**rpsN, Small ribosomal subunit protein uS14 in Pseudomonas putida**

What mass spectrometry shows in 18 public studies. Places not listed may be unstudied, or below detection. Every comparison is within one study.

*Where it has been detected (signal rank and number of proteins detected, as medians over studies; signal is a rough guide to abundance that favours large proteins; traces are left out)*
• cultured cells [rank 140 of 2000 (17 studies, middle half 120 to 220)]

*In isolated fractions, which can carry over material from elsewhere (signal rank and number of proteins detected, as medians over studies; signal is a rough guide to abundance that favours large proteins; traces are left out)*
• cultured cells, membranes [rank 280 of 2400 (1 study)]

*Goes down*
• Pseudomonas putida KT2440 wild-type strain cultures | acetate vs glucose as carbon source | 1.8x (n=3)
• Pseudomonas putida KT2440 isoprenol-producing CRISPRi strains | CRISPRi of PP_0812, PP_0815 vs control strain | 2x (n=3)
• Pseudomonas putida KT2440 isoprenol-producing CRISPRi strains | CRISPRi of PP_0812, PP_1769 vs control strain | 1.6x (n=3)
• Pseudomonas putida KT2440 isoprenol-producing CRISPRi strains | CRISPRi of PP_0812, PP_4189 vs control strain | 1.6x (n=3)
• Pseudomonas putida KT2440 isoprenol-producing CRISPRi strains | CRISPRi of PP_0813, PP_0815, PP_1317 vs control strain | 1.7x (n=3)
• Pseudomonas putida KT2440 CRISPRi strains engineered for isoprenol production | CRISPRi PP_0368+PP_0751+PP_0812+PP_0815 vs control strain | 1.6x (n=3)
• Pseudomonas putida KT2440 CRISPRi strains engineered for isoprenol production | CRISPRi PP_0368+PP_0812+PP_0813+PP_0815 vs control strain | 1.6x (n=3)
• Pseudomonas putida KT2440 CRISPRi strains engineered for isoprenol production | CRISPRi PP_0368+PP_0812+PP_0815+PP_2136 vs control strain | 1.6x (n=3)
• Pseudomonas putida KT2440 CRISPRi strains engineered for isoprenol production | CRISPRi PP_0812+PP_0815+PP_4189 vs control strain | 1.6x (n=3)
• Pseudomonas putida KT2440 CRISPRi strains engineered for isoprenol production | CRISPRi PP_0813+PP_0814+PP_0815 vs control strain | 1.8x (n=3)